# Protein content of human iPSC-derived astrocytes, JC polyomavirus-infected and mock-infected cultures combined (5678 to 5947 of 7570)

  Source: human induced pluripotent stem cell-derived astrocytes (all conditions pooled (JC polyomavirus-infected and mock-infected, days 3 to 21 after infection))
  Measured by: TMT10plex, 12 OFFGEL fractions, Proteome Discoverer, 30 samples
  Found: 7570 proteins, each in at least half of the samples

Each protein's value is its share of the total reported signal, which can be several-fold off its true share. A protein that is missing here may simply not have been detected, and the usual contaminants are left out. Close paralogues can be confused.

gene_name	protein	amount (ppm)	found_in
ZBTB11	Zinc finger and BTB domain-containing protein 11	5.2	30/30
USP19	Ubiquitin carboxyl-terminal hydrolase 19	5.2	30/30
EMSY	BRCA2-interacting transcriptional repressor EMSY	5.1	30/30
ANKRD63	Ankyrin repeat domain-containing protein 63	5.1	30/30
ARL14EP	ARL14 effector protein	5.1	30/30
PLAUR	Urokinase plasminogen activator surface receptor	5.1	30/30
NSMCE2	E3 SUMO-protein ligase NSE2	5.1	30/30
SORCS3	VPS10 domain-containing receptor SorCS3	5.1	30/30
CFAP410	Cilia- and flagella-associated protein 410	5.1	20/30
UTP25	U3 small nucleolar RNA-associated protein 25 homolog	5.1	30/30
CCNA2	Cyclin-A2	5.1	30/30
ABCA3	ATP-binding cassette sub-family A member 3	5.1	30/30
TUFT1	Tuftelin	5.1	20/30
GON7	EKC/KEOPS complex subunit GON7	5.1	30/30
R3HDM1	R3H domain-containing protein 1	5.1	30/30
CRHBP	Corticotropin-releasing factor-binding protein	5.1	30/30
WIPF2	WAS/WASL-interacting protein family member 2	5.1	30/30
CCNH	Cyclin-H	5.1	30/30
FNIP1	Folliculin-interacting protein 1	5.1	20/30
ANKRD54	Ankyrin repeat domain-containing protein 54	5.1	30/30
RPUSD2	Pseudouridylate synthase RPUSD2	5.1	30/30
GLIPR1	Glioma pathogenesis-related protein 1	5.1	30/30
PRR12	Proline-rich protein 12	5.1	30/30
CEP135	Centrosomal protein of 135 kDa	5.1	30/30
ARHGAP39	Rho GTPase-activating protein 39	5.1	30/30
NCAM2	Neural cell adhesion molecule 2	5	30/30
TRPM4	Transient receptor potential cation channel subfamily M member 4	5	30/30
KIF21B	Kinesin-like protein KIF21B	5	30/30
LGALSL	Galectin-related protein	5	30/30
TEAD1	Transcriptional enhancer factor TEF-1	5	30/30
BTBD2	BTB/POZ domain-containing protein 2	5	30/30
TNIP1	TNFAIP3-interacting protein 1	5	20/30
AXL	Tyrosine-protein kinase receptor UFO	5	30/30
ZNF608	Zinc finger protein 608	5	30/30
WASHC2A	WASH complex subunit 2A	5	30/30
WDR62	WD repeat-containing protein 62	5	30/30
MT-ND1	NADH-ubiquinone oxidoreductase chain 1	5	30/30
NBEAL2	Neurobeachin-like protein 2	5	30/30
KLHL22	Kelch-like protein 22	5	30/30
RP9	Retinitis pigmentosa 9 protein	5	30/30
RAP1GAP2	Rap1 GTPase-activating protein 2	5	30/30
GRAMD1A	Protein Aster-A	5	30/30
LRRN3	Leucine-rich repeat neuronal protein 3	5	30/30
GATB	Glutamyl-tRNA(Gln) amidotransferase subunit B, mitochondrial	5	30/30
SLAIN1	SLAIN motif-containing protein 1	5	30/30
PHF20L1	PHD finger protein 20-like protein 1	5	30/30
PARP12	Protein mono-ADP-ribosyltransferase PARP12	5	30/30
ORC5	Origin recognition complex subunit 5	5	30/30
FAM98C	Protein FAM98C	5	30/30
RIPOR2	Rho family-interacting cell polarization regulator 2	5	30/30
MELK	Maternal embryonic leucine zipper kinase	5	30/30
ANKRD11	Ankyrin repeat domain-containing protein 11	5	30/30
EFR3A	Protein EFR3 homolog A	5	30/30
FEM1C	Protein fem-1 homolog C	5	30/30
GNAO1	Guanine nucleotide-binding protein G(o) subunit alpha	4.9	20/30
VCAM1	Vascular cell adhesion protein 1	4.9	30/30
DAPK1	Death-associated protein kinase 1	4.9	30/30
TONSL	Tonsoku-like protein	4.9	30/30
BMPR1B	Bone morphogenetic protein receptor type-1B	4.9	30/30
CFAP20	Cilia- and flagella-associated protein 20	4.9	30/30
MARF1	Meiosis regulator and mRNA stability factor 1	4.9	30/30
CHTOP	Chromatin target of PRMT1 protein	4.9	30/30
TRIM4	E3 ubiquitin-protein ligase TRIM4	4.9	30/30
TYMP	Thymidine phosphorylase	4.9	30/30
SLC12A9	Solute carrier family 12 member 9	4.9	30/30
KCNN3	Small conductance calcium-activated potassium channel protein 3	4.9	20/30
ESF1	ESF1 homolog	4.9	30/30
AATF	Protein AATF	4.9	30/30
TSPAN4	Tetraspanin-4	4.9	30/30
PSMG2	Proteasome assembly chaperone 2	4.9	30/30
STARD3	StAR-related lipid transfer protein 3	4.9	20/30
SCAP	Sterol regulatory element-binding protein cleavage-activating protein	4.9	30/30
STXBP4	Syntaxin-binding protein 4	4.9	30/30
TRAPPC14	Trafficking protein particle complex subunit 14	4.9	30/30
RPS27AP5	40S ribosomal protein S27a	4.9	20/30
TFPI	Tissue factor pathway inhibitor	4.8	30/30
FAM8A1	Protein FAM8A1	4.8	30/30
GLA	Alpha-galactosidase	4.8	30/30
VSNL1	Visinin-like protein 1	4.8	30/30
TTK	Dual specificity protein kinase TTK	4.8	30/30
CWF19L2	CWF19-like protein 2	4.8	30/30
NDN	Necdin	4.8	30/30
FCHSD2	F-BAR and double SH3 domains protein 2	4.8	30/30
KDM2A	Lysine-specific demethylase 2A	4.8	30/30
RPP25L	Ribonuclease P protein subunit p25-like protein	4.8	30/30
ZNF362	Zinc finger protein 362	4.8	30/30
LRRC4C	Leucine-rich repeat-containing protein 4C	4.8	30/30
PLEKHA3	Pleckstrin homology domain-containing family A member 3	4.8	30/30
INO80	Chromatin-remodeling ATPase INO80	4.8	30/30
NCAPD3	Condensin-2 complex subunit D3	4.8	30/30
LIPG	Endothelial lipase	4.8	30/30
LOX	Protein-lysine 6-oxidase	4.8	30/30
SLC39A11	Zinc transporter ZIP11	4.8	30/30
CPXM1	Probable carboxypeptidase X1	4.8	30/30
SFRP2	Secreted frizzled-related protein 2	4.7	30/30
PKD2	Polycystin-2	4.7	30/30
KIF14	Kinesin-like protein KIF14	4.7	30/30
PANX1	Pannexin-1	4.7	30/30
FOXJ3	Forkhead box J3, isoform CRA_b	4.7	30/30
RAPGEF6	Rap guanine nucleotide exchange factor 6	4.7	30/30
BRD7	Bromodomain-containing protein 7	4.7	30/30
PTGR3	Prostaglandin reductase 3	4.7	30/30
GTF2H2	General transcription factor IIH subunit 2	4.7	30/30
GCOM1	GRINL1A combined protein 15	4.7	30/30
TAF6	Transcription initiation factor TFIID subunit 6	4.7	30/30
NEK4	Serine/threonine-protein kinase Nek4	4.7	30/30
POMT2	Protein O-mannosyl-transferase 2	4.7	30/30
GRK5	G protein-coupled receptor kinase 5	4.7	30/30
FAAP100	Fanconi anemia core complex-associated protein 100	4.7	30/30
PROB1	Proline-rich basic protein 1	4.7	30/30
RCC1L	RCC1-like G exchanging factor-like protein	4.7	30/30
ASAP3	Arf-GAP with SH3 domain, ANK repeat and PH domain-containing protein 3	4.7	30/30
CENPE	Centromere-associated protein E	4.7	30/30
CLDN6	Claudin-6	4.7	30/30
GOLGA8G	Putative golgin subfamily A member 8F/8G	4.7	27/30
BBX	HMG box transcription factor BBX	4.7	30/30
DSG2	Desmoglein-2	4.7	30/30
HIVEP2	Transcription factor HIVEP2	4.7	30/30
CDCA5	Sororin	4.7	30/30
OCIAD2	OCIA domain-containing protein 2	4.7	30/30
HMG20A	High mobility group protein 20A	4.7	30/30
SENP8	Sentrin-specific protease 8	4.7	30/30
GALNT10	Polypeptide N-acetylgalactosaminyltransferase 10	4.7	30/30
FEM1B	Protein fem-1 homolog B	4.7	30/30
C2orf69	Mitochondrial protein C2orf69	4.7	30/30
ABCA1	Phospholipid-transporting ATPase ABCA1	4.7	30/30
THBS3	Thrombospondin-3	4.7	30/30
CKLF	Chemokine-like factor	4.7	30/30
SETD1A	Histone-lysine N-methyltransferase SETD1A	4.6	30/30
PIP4P1	Type 1 phosphatidylinositol 4,5-bisphosphate 4-phosphatase	4.6	30/30
TRAF5	TNF receptor-associated factor 5	4.6	30/30
SLC2A6	Solute carrier family 2, facilitated glucose transporter member 6	4.6	30/30
MICU2	Calcium uptake protein 2, mitochondrial	4.6	30/30
UBR2	E3 ubiquitin-protein ligase UBR2	4.6	30/30
PISD	Phosphatidylserine decarboxylase proenzyme, mitochondrial	4.6	30/30
MRPS18B	Small ribosomal subunit protein mS40	4.6	30/30
NHLRC3	NHL repeat-containing protein 3	4.6	30/30
SPR	Sepiapterin reductase	4.6	30/30
SSBP2	Single-stranded DNA-binding protein 2	4.6	30/30
KCTD3	BTB/POZ domain-containing protein KCTD3	4.6	30/30
SPAG5	Sperm-associated antigen 5	4.6	30/30
BNIP3	BCL2/adenovirus E1B 19 kDa protein-interacting protein 3	4.6	30/30
USP25	Ubiquitin carboxyl-terminal hydrolase 25	4.6	30/30
PGK2	Phosphoglycerate kinase 2	4.6	20/30
ADAMTS3	A disintegrin and metalloproteinase with thrombospondin motifs 3	4.6	30/30
RFK	Riboflavin kinase	4.6	30/30
ENDOG	Endonuclease G, mitochondrial	4.6	20/30
TRIM37	E3 ubiquitin-protein ligase TRIM37	4.6	30/30
NADK	NAD kinase	4.6	30/30
SALL1	Sal-like protein 1	4.6	30/30
CGNL1	Cingulin-like protein 1	4.6	30/30
ARAF	Serine/threonine-protein kinase A-Raf	4.6	30/30
CBLB	E3 ubiquitin-protein ligase CBL-B	4.6	30/30
GPATCH2	G patch domain-containing protein 2	4.5	30/30
IL1RN	Interleukin-1 receptor antagonist protein	4.5	30/30
LTV1	Protein LTV1 homolog	4.5	30/30
ARHGEF26	Rho guanine nucleotide exchange factor 26	4.5	30/30
NFRKB	Nuclear factor related to kappa-B-binding protein	4.5	30/30
ZDHHC13	Palmitoyltransferase ZDHHC13	4.5	30/30
TARS3	Threonine--tRNA ligase 2, cytoplasmic	4.5	30/30
SLC22A18	Solute carrier family 22 member 18	4.5	20/30
IRX2	Iroquois-class homeodomain protein IRX-2	4.5	30/30
RBKS	Ribokinase	4.5	30/30
ATN1	Atrophin-1	4.5	30/30
CEP85	Centrosomal protein of 85 kDa	4.5	30/30
METTL7A	Methyltransferase-like protein 7A	4.5	30/30
GORASP1	Golgi reassembly-stacking protein 1	4.5	30/30
TIMELESS	Protein timeless homolog	4.5	30/30
GTF2H3	General transcription factor IIH subunit 3	4.5	30/30
HTATIP2	Oxidoreductase HTATIP2	4.5	30/30
CABIN1	Calcineurin-binding protein cabin-1	4.5	30/30
CASP8	Caspase-8	4.5	30/30
SESN3	Sestrin-3	4.5	30/30
PHRF1	PHD and RING finger domain-containing protein 1	4.5	30/30
WDCP	WD repeat and coiled-coil-containing protein	4.5	30/30
ABHD13	Protein ABHD13	4.5	30/30
ALG6	Alpha-1,3-glucosyltransferase	4.5	30/30
DDX28	Probable ATP-dependent RNA helicase DDX28	4.5	30/30
ORC2	Origin recognition complex subunit 2	4.5	30/30
FBXO6	F-box only protein 6	4.5	30/30
SLC30A5	Proton-coupled zinc antiporter SLC30A5	4.5	30/30
PFKFB3	6-phosphofructo-2-kinase	4.5	30/30
COQ7	5-demethoxyubiquinone hydroxylase, mitochondrial	4.5	30/30
HPS3	BLOC-2 complex member HPS3	4.5	30/30
NSL1	Kinetochore-associated protein NSL1 homolog	4.5	30/30
COPZ2	Coatomer subunit zeta-2	4.4	30/30
NSUN6	tRNA (cytosine(72)-C(5))-methyltransferase NSUN6	4.4	30/30
DCAF6	DDB1- and CUL4-associated factor 6	4.4	30/30
VPS13D	Intermembrane lipid transfer protein VPS13D	4.4	30/30
MYADM	Myeloid-associated differentiation marker	4.4	20/30
RAB22A	Ras-related protein Rab-22A	4.4	30/30
RRP36	Ribosomal RNA processing protein 36 homolog	4.4	20/30
LRCH1	Leucine-rich repeat and calponin homology domain-containing protein 1	4.4	30/30
QSOX1	Sulfhydryl oxidase 1	4.4	30/30
TOPBP1	DNA topoisomerase 2-binding protein 1	4.4	30/30
TUBB1	Tubulin beta-1 chain	4.4	30/30
CHD7	Chromodomain-helicase-DNA-binding protein 7	4.4	30/30
H0YIV9	Glutamyl-tRNA(Gln) amidotransferase subunit C, mitochondrial	4.4	30/30
SRPK1	SRSF protein kinase 1	4.4	30/30
EFNB3	Ephrin-B3	4.4	30/30
SRPX2	Sushi repeat-containing protein SRPX2	4.4	30/30
SH3RF1	E3 ubiquitin-protein ligase SH3RF1	4.4	30/30
PCDHGB7	Protocadherin gamma-B7	4.4	30/30
SCEL	Sciellin	4.4	30/30
PCDHGC5	Protocadherin gamma-C5	4.4	30/30
GARRE1	Granule associated Rac and RHOG effector protein 1	4.4	30/30
TBPL1	TATA box-binding protein-like 1	4.4	30/30
APPBP2	Amyloid protein-binding protein 2	4.4	30/30
SAAL1	Protein SAAL1	4.4	30/30
PUM2	Pumilio homolog 2	4.4	30/30
RND3	Rho-related GTP-binding protein RhoE	4.4	30/30
SLC5A6	Sodium-dependent multivitamin transporter	4.3	30/30
WDR25	WD repeat-containing protein 25	4.3	30/30
ATP2B2	Plasma membrane calcium-transporting ATPase 2	4.3	30/30
SIRT1	NAD-dependent protein deacetylase sirtuin-1	4.3	30/30
E4F1	Transcription factor E4F1	4.3	30/30
SPIRE1	Protein spire homolog 1	4.3	30/30
CCNY	Cyclin-Y	4.3	30/30
CST3	Cystatin-C	4.3	30/30
TEAD3	Transcriptional enhancer factor TEF-5	4.3	30/30
SF3B4	Splicing factor 3B subunit 4	4.3	29/30
ENTR1	Endosome-associated-trafficking regulator 1	4.3	30/30
SLC16A2	Monocarboxylate transporter 8	4.3	30/30
SCARF2	Scavenger receptor class F member 2	4.3	30/30
HDDC3	Guanosine-3',5'-bis(diphosphate) 3'-pyrophosphohydrolase MESH1	4.3	30/30
AMY1A	Alpha-amylase 1A	4.3	30/30
ZKSCAN1	Zinc finger protein with KRAB and SCAN domains 1	4.3	30/30
PDE4D	Phosphodiesterase	4.3	30/30
ANAPC16	Anaphase-promoting complex subunit 16	4.2	30/30
FMN2	Formin-2	4.2	30/30
RBCK1	RanBP-type and C3HC4-type zinc finger-containing protein 1	4.2	30/30
TYW5	tRNA wybutosine-synthesizing protein 5	4.2	30/30
PCBP4	Poly(rC)-binding protein 4	4.2	30/30
MAML2	Mastermind-like protein 2	4.2	30/30
RANGRF	Ran guanine nucleotide release factor	4.2	30/30
RFXANK	DNA-binding protein RFXANK	4.2	30/30
BORCS5	BLOC-1-related complex subunit 5	4.2	30/30
AHDC1	Transcription factor Gibbin	4.2	30/30
OPLAH	5-oxoprolinase	4.2	30/30
NTMT1	N-terminal Xaa-Pro-Lys N-methyltransferase 1	4.2	30/30
TUBGCP6	Gamma-tubulin complex component 6	4.2	30/30
MED20	Mediator of RNA polymerase II transcription subunit 20	4.2	30/30
DDX49	Probable ATP-dependent RNA helicase DDX49	4.2	30/30
GZF1	GDNF-inducible zinc finger protein 1	4.2	30/30
MRFAP1	MORF4 family-associated protein 1	4.2	30/30
EAPP	E2F-associated phosphoprotein	4.2	30/30
SIDT2	SID1 transmembrane family member 2	4.2	30/30
PPP4R3B	Serine/threonine-protein phosphatase 4 regulatory subunit 3B	4.2	30/30
MED25	Mediator of RNA polymerase II transcription subunit 25	4.2	30/30
KBTBD11	Kelch repeat and BTB domain-containing protein 11	4.2	28/30
AK6	Adenylate kinase isoenzyme 6	4.2	30/30
ALDH3A1	Aldehyde dehydrogenase, dimeric NADP-preferring	4.2	30/30
RCBTB1	RCC1 and BTB domain-containing protein 1	4.2	30/30
ZNF292	Zinc finger protein 292	4.2	30/30
DEGS1	Sphingolipid delta(4)-desaturase DES1	4.2	30/30
CIR1	Corepressor interacting with RBPJ 1	4.2	30/30
RASA2	Ras GTPase-activating protein 2	4.2	30/30
KIN	DNA/RNA-binding protein KIN17	4.2	30/30
HCFC2	Host cell factor 2	4.2	30/30
LPIN1	Phosphatidate phosphatase LPIN1	4.2	30/30
SCGB1D2	Secretoglobin family 1D member 2	4.2	20/30
EPHX4	Epoxide hydrolase 4	4.2	30/30
GSKIP	GSK3B-interacting protein	4.2	20/30
ZNF667	Zinc finger protein 667	4.2	30/30
BRD1	Bromodomain-containing protein 1	4.1	30/30
ADNP2	Activity-dependent neuroprotector homeobox protein 2	4.1	20/30
NLGN4X	Neuroligin-4, X-linked	4.1	30/30
RASGRF2	Ras-specific guanine nucleotide-releasing factor 2	4.1	30/30
MED10	Mediator of RNA polymerase II transcription subunit 10	4.1	30/30
RBPMS	HCG2043421, isoform CRA_c	4.1	30/30